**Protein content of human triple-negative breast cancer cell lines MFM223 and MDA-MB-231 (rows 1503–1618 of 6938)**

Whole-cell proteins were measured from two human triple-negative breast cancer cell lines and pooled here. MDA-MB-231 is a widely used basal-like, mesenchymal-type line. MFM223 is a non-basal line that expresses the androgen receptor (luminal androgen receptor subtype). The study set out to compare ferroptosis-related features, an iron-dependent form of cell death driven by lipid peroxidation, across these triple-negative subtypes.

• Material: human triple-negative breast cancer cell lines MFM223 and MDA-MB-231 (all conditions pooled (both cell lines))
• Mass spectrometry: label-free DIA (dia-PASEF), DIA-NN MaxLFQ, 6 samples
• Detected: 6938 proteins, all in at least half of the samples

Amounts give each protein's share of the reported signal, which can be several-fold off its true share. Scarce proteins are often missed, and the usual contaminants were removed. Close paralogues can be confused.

| rank | symbol | name | share (ppm) | seen in |
| --- | --- | --- | --- | --- |
| 1503 | MSH2 | DNA mismatch repair protein Msh2 | 88 | 6/6 |
| 1504 | IGF2R | Cation-independent mannose-6-phosphate receptor | 88 | 6/6 |
| 1505 | EPS8L2 | Epidermal growth factor receptor kinase substrate 8-like protein 2 | 88 | 6/6 |
| 1506 | SH3KBP1 | SH3 domain-containing kinase-binding protein 1 | 88 | 6/6 |
| 1507 | XPO7 | Exportin-7 | 88 | 6/6 |
| 1508 | ZPR1 | Zinc finger protein ZPR1 | 88 | 6/6 |
| 1509 | EMC2 | ER membrane protein complex subunit 2 | 88 | 6/6 |
| 1510 | NDUFB1 | NADH dehydrogenase [ubiquinone] 1 beta subcomplex subunit 1 | 88 | 6/6 |
| 1511 | DRAP1 | Dr1-associated corepressor | 88 | 6/6 |
| 1512 | DKC1 | H/ACA ribonucleoprotein complex subunit DKC1 | 88 | 6/6 |
| 1513 | CNOT1 | CCR4-NOT transcription complex subunit 1 | 88 | 6/6 |
| 1514 | PPP5C | Serine/threonine-protein phosphatase 5 | 88 | 6/6 |
| 1515 | PPP1R18 | Phostensin | 88 | 6/6 |
| 1516 | UBFD1 | Ubiquitin domain-containing protein UBFD1 | 88 | 6/6 |
| 1517 | STX7 | Syntaxin-7 | 88 | 6/6 |
| 1518 | GNS | N-acetylglucosamine-6-sulfatase | 88 | 6/6 |
| 1519 | EEF1E1 | Eukaryotic translation elongation factor 1 epsilon-1 | 88 | 6/6 |
| 1520 | SMS | Spermine synthase | 88 | 6/6 |
| 1521 | NDRG3 | Protein NDRG3 | 88 | 6/6 |
| 1522 | PREB | Guanine nucleotide-exchange factor SEC12 | 88 | 6/6 |
| 1523 | SQSTM1 | Sequestosome-1 | 87 | 6/6 |
| 1524 | IRGQ | Immunity-related GTPase family Q protein | 87 | 6/6 |
| 1525 | MRPL24 | Large ribosomal subunit protein uL24m | 87 | 6/6 |
| 1526 | HRAS | GTPase HRas | 87 | 6/6 |
| 1527 | NOC2L | Nucleolar complex protein 2 homolog | 87 | 6/6 |
| 1528 | SUPT5H | Transcription elongation factor SPT5 | 87 | 6/6 |
| 1529 | SAE1 | SUMO-activating enzyme subunit 1 | 87 | 6/6 |
| 1530 | TMED4 | Transmembrane emp24 domain-containing protein 4 | 87 | 6/6 |
| 1531 | NUP37 | Nucleoporin Nup37 | 87 | 6/6 |
| 1532 | AMPD2 | AMP deaminase 2 | 87 | 6/6 |
| 1533 | CD2BP2 | CD2 antigen cytoplasmic tail-binding protein 2 | 87 | 6/6 |
| 1534 | WBP2 | WW domain-binding protein 2 | 87 | 6/6 |
| 1535 | LONP1 | Lon protease homolog, mitochondrial | 87 | 6/6 |
| 1536 | ACAT2 | Acetyl-CoA acetyltransferase, cytosolic | 86 | 6/6 |
| 1537 | ELAC2 | Zinc phosphodiesterase ELAC protein 2 | 86 | 6/6 |
| 1538 | TMSB10 | Thymosin beta-10 | 86 | 6/6 |
| 1539 | PABPN1 | Polyadenylate-binding protein 2 | 86 | 6/6 |
| 1540 | WDR5 | WD repeat-containing protein 5 | 86 | 6/6 |
| 1541 | SF3A2 | Splicing factor 3A subunit 2 | 86 | 6/6 |
| 1542 | GPD2 | Glycerol-3-phosphate dehydrogenase, mitochondrial | 86 | 6/6 |
| 1543 | EDC3 | Enhancer of mRNA-decapping protein 3 | 86 | 6/6 |
| 1544 | PEX11B | Peroxisomal membrane protein 11B | 86 | 6/6 |
| 1545 | RFC2 | Replication factor C subunit 2 | 86 | 6/6 |
| 1546 | CSK | Tyrosine-protein kinase CSK | 86 | 6/6 |
| 1547 | FSCN1 | Fascin | 86 | 6/6 |
| 1548 | EEA1 | Early endosome antigen 1 | 85 | 6/6 |
| 1549 | ECH1 | Delta(3,5)-Delta(2,4)-dienoyl-CoA isomerase, mitochondrial | 85 | 6/6 |
| 1550 | DNM1 | Dynamin-1 | 85 | 5/6 |
| 1551 | NHLRC2 | NHL repeat-containing protein 2 | 85 | 6/6 |
| 1552 | SNX1 | Sorting nexin-1 | 85 | 6/6 |
| 1553 | PRPF3 | U4/U6 small nuclear ribonucleoprotein Prp3 | 85 | 6/6 |
| 1554 | VAMP8 | Vesicle-associated membrane protein 8 | 85 | 6/6 |
| 1555 | FERMT2 | Fermitin family homolog 2 | 85 | 6/6 |
| 1556 | SNX12 | Sorting nexin-12 | 85 | 6/6 |
| 1557 | RAB33B | Ras-related protein Rab-33B | 85 | 6/6 |
| 1558 | RAB13 | Ras-related protein Rab-13 | 85 | 6/6 |
| 1559 | MCMBP | Mini-chromosome maintenance complex-binding protein | 85 | 6/6 |
| 1560 | PREP | Prolyl endopeptidase | 85 | 6/6 |
| 1561 | WASF2 | Actin-binding protein WASF2 | 85 | 6/6 |
| 1562 | ZFR | Zinc finger RNA-binding protein | 85 | 6/6 |
| 1563 | CTBP1 | C-terminal-binding protein 1 | 84 | 6/6 |
| 1564 | RPL21 | Large ribosomal subunit protein eL21 | 84 | 6/6 |
| 1565 | CUL4A | Cullin-4A | 84 | 6/6 |
| 1566 | CARM1 | Histone-arginine methyltransferase CARM1 | 84 | 6/6 |
| 1567 | ELOVL5 | Very long chain fatty acid elongase 5 | 84 | 5/6 |
| 1568 | KLC1 | Kinesin light chain 1 | 84 | 6/6 |
| 1569 | DBNL | Drebrin-like protein | 84 | 6/6 |
| 1570 | SNTB2 | Beta-2-syntrophin | 84 | 6/6 |
| 1571 | TFB2M | Dimethyladenosine transferase 2, mitochondrial | 84 | 6/6 |
| 1572 | MRPS7 | Small ribosomal subunit protein uS7m | 84 | 6/6 |
| 1573 | TOM1L1 | TOM1-like protein 1 | 84 | 6/6 |
| 1574 | PYGL | Glycogen phosphorylase, liver form | 84 | 6/6 |
| 1575 | OSGEP | tRNA N6-adenosine threonylcarbamoyltransferase | 84 | 6/6 |
| 1576 | SEC23IP | SEC23-interacting protein | 84 | 6/6 |
| 1577 | CHERP | Calcium homeostasis endoplasmic reticulum protein | 83 | 6/6 |
| 1578 | FAM98A | Protein FAM98A | 83 | 6/6 |
| 1579 | CAMK2D | Calcium/calmodulin-dependent protein kinase type II subunit delta | 83 | 6/6 |
| 1580 | PPAT | Amidophosphoribosyltransferase | 83 | 6/6 |
| 1581 | EXOC2 | Exocyst complex component 2 | 83 | 6/6 |
| 1582 | MND1 | Meiotic nuclear division protein 1 homolog | 83 | 6/6 |
| 1583 | PML | Protein PML | 83 | 6/6 |
| 1584 | NEU1 | Sialidase-1 | 83 | 6/6 |
| 1585 | ARL2 | ADP-ribosylation factor-like protein 2 | 83 | 6/6 |
| 1586 | RAB3D | Ras-related protein Rab-3D | 83 | 6/6 |
| 1587 | STARD10 | START domain-containing protein 10 | 83 | 6/6 |
| 1588 | GOLM2 | Protein GOLM2 | 83 | 6/6 |
| 1589 | HNRNPH2 | Heterogeneous nuclear ribonucleoprotein H2 | 83 | 6/6 |
| 1590 | AP1G1 | AP-1 complex subunit gamma-1 | 82 | 6/6 |
| 1591 | AGPS | Alkyldihydroxyacetonephosphate synthase, peroxisomal | 82 | 6/6 |
| 1592 | SH3GLB2 | Endophilin-B2 | 82 | 6/6 |
| 1593 | GIPC1 | PDZ domain-containing protein GIPC1 | 82 | 6/6 |
| 1594 | NUBP2 | Cytosolic Fe-S cluster assembly factor NUBP2 | 82 | 6/6 |
| 1595 | DLGAP5 | Disks large-associated protein 5 | 82 | 6/6 |
| 1596 | BAX | Apoptosis regulator BAX | 82 | 6/6 |
| 1597 | MIA3 | Transport and Golgi organization protein 1 homolog | 82 | 6/6 |
| 1598 | ANAPC7 | Anaphase-promoting complex subunit 7 | 82 | 6/6 |
| 1599 | ITPR3 | Inositol 1,4,5-trisphosphate-gated calcium channel ITPR3 | 82 | 6/6 |
| 1600 | YY1 | Transcriptional repressor protein YY1 | 82 | 6/6 |
| 1601 | BAIAP2 | BAR/IMD domain-containing adapter protein 2 | 82 | 6/6 |
| 1602 | TWF1 | Twinfilin-1 | 82 | 6/6 |
| 1603 | NAE1 | NEDD8-activating enzyme E1 regulatory subunit | 82 | 6/6 |
| 1604 | NUP88 | Nuclear pore complex protein Nup88 | 81 | 6/6 |
| 1605 | HNRNPA0 | Heterogeneous nuclear ribonucleoprotein A0 | 81 | 6/6 |
| 1606 | NIP7 | 60S ribosome subunit biogenesis protein NIP7 homolog | 81 | 6/6 |
| 1607 | PRKAA1 | 5'-AMP-activated protein kinase catalytic subunit alpha-1 | 81 | 6/6 |
| 1608 | TRIP12 | E3 ubiquitin-protein ligase TRIP12 | 81 | 6/6 |
| 1609 | HSBP1 | Heat shock factor-binding protein 1 | 81 | 6/6 |
| 1610 | COG5 | Conserved oligomeric Golgi complex subunit 5 | 81 | 6/6 |
| 1611 | RMDN3 | Regulator of microtubule dynamics protein 3 | 81 | 6/6 |
| 1612 | SART1 | U4/U6.U5 tri-snRNP-associated protein 1 | 81 | 6/6 |
| 1613 | SMU1 | WD40 repeat-containing protein SMU1 | 81 | 6/6 |
| 1614 | CD47 | Leukocyte surface antigen CD47 | 81 | 6/6 |
| 1615 | SCRIB | Protein scribble homolog | 81 | 6/6 |
| 1616 | PXN | Paxillin | 81 | 6/6 |
| 1617 | TST | Thiosulfate sulfurtransferase | 81 | 6/6 |
| 1618 | PRKAG1 | 5'-AMP-activated protein kinase subunit gamma-1 | 81 | 6/6 |